# Pgam1, Phosphoglycerate mutase 1 in Mus musculus [Q9DBJ1] (entries 1 to 211 of 635)

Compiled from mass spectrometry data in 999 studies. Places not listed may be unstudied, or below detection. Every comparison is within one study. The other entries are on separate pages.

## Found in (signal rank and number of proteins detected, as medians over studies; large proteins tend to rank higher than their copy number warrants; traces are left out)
* bone marrow inflammatory monocytes  no. 11 of 6700 (1 study)
* somatosensory cortex  no. 4 of 250 (1 study)
* BV-2 cells  no. 21 of 6000 (5 studies, 18 to 90)
* cultured microglia  no. 31 of 7000 (1 study)
* rod photoreceptors  no. 13 of 1100 (1 study)
* Hoxb8 progenitor cells  no. 28 of 4800 (1 study)
* Hoxb8-derived macrophages  no. 30 of 5100 (2 studies)
* small cell lung cancer cells  no. 32 of 5700 (1 study)
* granulosa cells  no. 24 of 3200 (1 study)
* C2C12 myoblasts  no. 18 of 1700 (1 study)
* retinal progenitor cells  no. 31 of 4700 (1 study)
* 3T3-L1 adipocytes  no. 25 of 3000 (1 study)
* immortalized bone marrow-derived macrophages  no. 32 of 4400 (5 studies, 23 to 55)
* immortalized macrophages  no. 28 of 3400 (2 studies, 17 to 40)
* γδT17 cells  no. 38 of 6100 (1 study)
* RAW264.7 cells (Mus musculus with Streptococcus suis)  no. 26 of 2800 (1 study)
* midbrain  no. 35 of 5100 (1 study)
* retina  no. 28 of 3100 (15 studies, middle half 24 to 42)
* cone photoreceptors  no. 17 of 1100 (1 study)
* neural retina  no. 40 of 6200 (2 studies, 27 to 54)
* activated T cells  no. 25 of 2300 (1 study)
* spinal cord macrophages  no. 48 of 8400 (1 study)
* ML-1 cells  no. 44 of 7000 (1 study)
* LM3 cells  no. 40 of 5800 (1 study)
* gastruloids  no. 38 of 5000 (1 study)
* EpH4 cells  no. 23 of 1800 (1 study)
* cancer-associated fibroblasts  no. 41 of 5500 (1 study)
* renal proximal tubule cells  no. 25 of 2000 (1 study)
* AML cells  no. 43 of 5600 (1 study)
* pericytes  no. 42 of 5000 (1 study)
* IMG microglial cells  no. 56 of 7700 (2 studies, 44 to 67)
* bone marrow-derived dendritic cells  no. 35 of 2900 (2 studies, 20 to 50)
* Hoxb8-derived neutrophils  no. 41 of 3900 (1 study)
* posterior presomitic mesoderm  no. 57 of 7400 (1 study)
* monocytic MDSCs  no. 29 of 1900 (1 study)
* macrophages  no. 50 of 5500 (2 studies, 46 to 54)
* KPK cells  no. 42 of 3700 (1 study)
* AML12 cells  no. 45 of 4100 (3 studies, 30 to 75)
* dentate gyrus  no. 44 of 3800 (2 studies, 43 to 44)
* cardiac outflow tract  no. 56 of 6200 (1 study)
* hippocampal CA pyramidal cell layer  no. 44 of 3800 (1 study)
* dentate gyrus granule cell layer  no. 44 of 3700 (1 study)
* corpus callosum  no. 52 of 5100 (2 studies, 46 to 57)
* activated splenocytes  no. 52 of 5000 (1 study)
* ventral tegmental area  no. 42 of 3200 (1 study)
* RAW264.7 cells  no. 46 of 3800 (6 studies, 15 to 170)
* bone marrow monocytes  no. 48 of 4100 (1 study)
* MPC3 cells  no. 38 of 2500 (1 study)
* cytotoxic T cells  no. 62 of 6600 (5 studies, 32 to 100)
* cultured hippocampal neurons  no. 51 of 4400 (1 study)
* frontal cortex  no. 51 of 4200 (3 studies, 26 to 160)
* GT1-7 cells  no. 48 of 3700 (1 study)
* brainstem  no. 56 of 5000 (2 studies, 53 to 59)
* medial prefrontal cortex  no. 40 of 2400 (1 study)
* Hoxb8-FL cells  no. 42 of 2600 (1 study)
* lymph node T cells  no. 69 of 7000 (1 study)
* NIH-3T3 cells  no. 55 of 4300 (9 studies, middle half 48 to 74)
* hematopoietic progenitor cells  no. 69 of 6600 (1 study)
* osteoclasts  no. 50 of 3400 (1 study)
* blood myeloid cells  no. 67 of 6000 (1 study)
* bone marrow-derived dendritic cells (Mus musculus with Murine coronavirus)  no. 44 of 2600 (1 study)
* striatum  no. 60 of 4700 (11 studies, middle half 40 to 140)
* pancreatic cancer organoids  no. 63 of 5100 (1 study)
* anterior presomitic mesoderm  no. 77 of 7500 (1 study)
* spinal cord  no. 51 of 3300 (6 studies, 42 to 68)
* somites  no. 78 of 7500 (1 study)
* bone marrow-derived macrophages  no. 54 of 3600 (13 studies, middle half 41 to 76)
* bone marrow-derived macrophages (Mus musculus with Mycobacterium avium)  no. 44 of 2100 (1 study)
* lung fibroblasts  no. 82 of 7100 (1 study)
* mixed forebrain culture  no. 57 of 3300 (1 study)
* calvarial osteoblasts  no. 70 of 4800 (1 study)
* cerebral cortex  no. 67 of 4400 (16 studies, middle half 52 to 100)
* hypothalamus  no. 63 of 3900 (9 studies, middle half 44 to 77)
* C2C12 myotubes  no. 62 of 3700 (4 studies, 36 to 540)
* hippocampus  no. 65 of 4000 (49 studies, middle half 46 to 96)
* C2C12 cells  no. 81 of 6100 (2 studies, 78 to 84)
* Ba/F3 cells  no. 73 of 4900 (3 studies, 33 to 85)
* nucleus accumbens  no. 43 of 1700 (4 studies, 32 to 58)
* MutuDC cells  no. 84 of 6400 (1 study)
* spinal cord stem cell cultures  no. 76 of 4900 (1 study)
* cochlea  no. 39 of 1300 (1 study)
* BMA3.1A7 cells  no. 82 of 5500 (1 study)
* spermatogonia  no. 85 of 5900 (2 studies, 84 to 86)
* cerebellum  no. 66 of 3500 (12 studies, middle half 47 to 110)
* Y1 cells  no. 65 of 3400 (1 study)
* MC3T3 cells  no. 25 of 480 (1 study)
* olfactory bulb  no. 70 of 3600 (3 studies, 20 to 160)
* primary neurons  no. 82 of 5000 (2 studies, 77 to 88)
* Hepa 1-6 cells  no. 92 of 6100 (2 studies, 70 to 110)
* gonadal white adipocytes  no. 100 of 7600 (1 study)
* reprogrammed hepatocytes  no. 73 of 3800 (1 study)
* prefrontal cortex  no. 90 of 5600 (4 studies, 59 to 290)
* blood progenitor cells  no. 110 of 8300 (1 study)
* head  no. 93 of 5800 (1 study)
* leukemia stem cells  no. 96 of 6100 (2 studies, 69 to 120)
* embryonic stem cells  no. 88 of 5000 (25 studies, middle half 55 to 150)
* embryonic cerebral cortex  no. 98 of 6200 (2 studies, 57 to 140)
* RIL-175 cells  no. 55 of 1900 (1 study)
* bEnd.3 cells  no. 94 of 5300 (2 studies, 93 to 94)
* skin fibroblasts  no. 97 of 5400 (1 study)
* cortical cultures (Mus musculus with Human alphaherpesvirus 1)  no. 85 of 4100 (1 study)
* intestinal organoids  no. 91 of 4600 (3 studies, 76 to 140)
* motor cortex  no. 62 of 2100 (1 study)
* E0771 cells  no. 110 of 6000 (1 study)
* ovary  no. 110 of 6900 (2 studies, 110 to 120)
* cortex  no. 71 of 2500 (5 studies, 25 to 180)
* astrocytes  no. 120 of 6800 (2 studies, 82 to 150)
* CLU177 cells  no. 94 of 4100 (1 study)
* brain  no. 97 of 4400 (48 studies, middle half 62 to 140)
* pancreatic cancer cells  no. 120 of 7100 (1 study)
* cortico-hippocampal neurons  no. 91 of 3800 (1 study)
* neocortex  no. 110 of 5100 (1 study)
* adipose tissue  no. 120 of 6500 (1 study)
* B16 cells  no. 110 of 5600 (1 study)
* stomach  no. 130 of 7700 (3 studies, 120 to 230)
* NCU10K cells  no. 92 of 3600 (1 study)
* pulmonary artery smooth muscle cells  no. 74 of 2200 (1 study)
* J774A.1 cells  no. 120 of 5900 (1 study)
* PMJ2-R cells  no. 31 of 370 (1 study)
* pluripotent stem cells  no. 140 of 7000 (1 study)
* large intestine  no. 140 of 7300 (1 study)
* CGR8 cells  no. 130 of 6000 (1 study)
* cortical thymic epithelial cells  no. 92 of 2900 (1 study)
* medial forebrain bundle  no. 66 of 1500 (1 study)
* lung neutrophils  no. 110 of 4000 (2 studies, 50 to 170)
* hippocampal slice culture  no. 75 of 1800 (1 study)
* paw skin  no. 150 of 6900 (2 studies, 120 to 180)
* spinal cord neural stem cells  no. 130 of 5400 (1 study)
* CD8+ T cells  no. 150 of 6500 (15 studies, middle half 51 to 280)
* peripheral nerve  no. 99 of 2900 (1 study)
* ventral mesencephalon  no. 70 of 1500 (1 study)
* sciatic nerve  no. 140 of 5500 (6 studies, 98 to 210)
* Pfa1 cells  no. 120 of 4100 (1 study)
* neural stem cells  no. 110 of 3600 (4 studies, 62 to 120)
* Th17 cells  no. 130 of 4600 (2 studies, 29 to 230)
* embryonic fibroblasts  no. 130 of 4800 (26 studies, middle half 92 to 170)
* caudate putamen  no. 73 of 1500 (1 study)
* testis  no. 140 of 5200 (9 studies, middle half 88 to 150)
* tenocytes  no. 150 of 6200 (1 study)
* suprachiasmatic nucleus  no. 76 of 1500 (1 study)
* peritoneal mast cells  no. 140 of 4700 (1 study)
* T-cell blasts  no. 130 of 4100 (1 study)
* brown adipose tissue  no. 120 of 3800 (12 studies, middle half 95 to 160)
* peritoneal macrophages  no. 160 of 6800 (1 study)
* small intestine  no. 150 of 6000 (2 studies, 93 to 220)
* neuroblastoma tumor  no. 180 of 8200 (2 studies, 120 to 250)
* cortical cultures  no. 100 of 2700 (2 studies, 89 to 120)
* pancreatic islets  no. 150 of 5500 (7 studies, 42 to 450)
* blood basophils  no. 120 of 3700 (1 study)
* forepaw  no. 120 of 3500 (1 study)
* bone marrow stromal cells  no. 60 of 800 (1 study)
* Purkinje cells  no. 110 of 2600 (1 study)
* LSK hematopoietic stem and progenitor cells  no. 83 of 1500 (1 study)
* lung tumor-derived cells  no. 91 of 1800 (1 study)
* TtT/GF cells  no. 95 of 2000 (1 study)
* iKras PDAC cells  no. 160 of 5100 (1 study)
* lung tumor  no. 160 of 5000 (2 studies, 140 to 180)
* mast cells  no. 180 of 6600 (1 study)
* gonadal adipose tissue  no. 180 of 6400 (1 study)
* kidney  no. 160 of 4600 (29 studies, middle half 130 to 280)
* Neuro-2a cells  no. 170 of 5200 (4 studies, 27 to 540)
* oocytes and preimplantation embryos  no. 120 of 2600 (1 study)
* mIMCD-3 cells  no. 170 of 5100 (2 studies, 130 to 220)
* MIN6 cells  no. 190 of 5600 (2 studies, 63 to 310)
* mammary tumor cells  no. 130 of 2800 (2 studies, 34 to 230)
* fibroblasts  no. 200 of 6400 (2 studies, 74 to 320)
* cortical astrocytes  no. 200 of 6500 (1 study)
* neural progenitor cells  no. 120 of 2400 (3 studies, 71 to 360)
* spleen  no. 200 of 6300 (12 studies, middle half 180 to 410)
* distal colon  no. 200 of 6000 (1 study)
* brain interstitial fluid  no. 57 of 510 (1 study)
* LLC cells  no. 190 of 5500 (1 study)
* lymph node fibroblastic reticular cells  no. 130 of 2800 (1 study)
* back skin  no. 150 of 3600 (1 study)
* thalamus  no. 180 of 5200 (2 studies, 64 to 300)
* forebrain  no. 170 of 4700 (2 studies, 43 to 310)
* lung adenocarcinoma cells  no. 190 of 5500 (1 study)
* kidney medullary cells  no. 170 of 4200 (1 study)
* spleen T cells  no. 160 of 3300 (1 study)
* T cells  no. 190 of 5100 (4 studies, 76 to 570)
* MEF cells  no. 190 of 5100 (1 study)
* pre-B cells  no. 150 of 3000 (2 studies, 110 to 190)
* nucleus pulposus  no. 180 of 4300 (1 study)
* bone marrow neutrophils  no. 170 of 3700 (4 studies, 93 to 190)
* cecum  no. 180 of 4200 (1 study)
* N9 microglia  no. 220 of 6300 (1 study)
* microglia  no. 210 of 5600 (10 studies, middle half 160 to 330)
* subcutaneous white adipose tissue  no. 220 of 6100 (3 studies, 170 to 230)
* pancreatic beta cells  no. 140 of 2700 (2 studies, 77 to 210)
* forebrain excitatory neurons  no. 190 of 4700 (1 study)
* spermatocytes  no. 230 of 7000 (1 study)
* forearm bone  no. 220 of 6400 (1 study)
* cortical neurons (Mus musculus with West Nile virus)  no. 200 of 4800 (1 study)
* epididymal white adipose tissue  no. 200 of 4800 (5 studies, 53 to 630)
* kidney abscess (Mus musculus with Staphylococcus aureus)  no. 130 of 2100 (1 study)
* tail tendon  no. 140 of 2300 (1 study)
* CD4+ T cells  no. 230 of 6100 (9 studies, middle half 120 to 450)
* colon  no. 170 of 3400 (11 studies, middle half 160 to 230)
* activated B cells  no. 260 of 7800 (2 studies, 240 to 280)
* cortical GFP-negative cells  no. 190 of 3900 (2 studies, 150 to 220)
* primary myoblasts  no. 210 of 5000 (2 studies, 50 to 380)
* colonic mucus  no. 120 of 1500 (1 study)
* dorsal root ganglion  no. 270 of 7900 (3 studies, 220 to 320)
* cortical neurons  no. 210 of 4900 (9 studies, middle half 140 to 230)
* proximal colon  no. 240 of 5900 (1 study)
* preosteoclasts  no. 240 of 5600 (1 study)
* bone marrow  no. 170 of 2600 (5 studies, 54 to 230)
* aortic root  no. 160 of 2400 (1 study)
* thymus  no. 290 of 7800 (3 studies, 120 to 380)
* podocytes  no. 240 of 5500 (2 studies, 220 to 260)
* colon (Mus musculus with Citrobacter rodentium)  no. 230 of 4700 (1 study)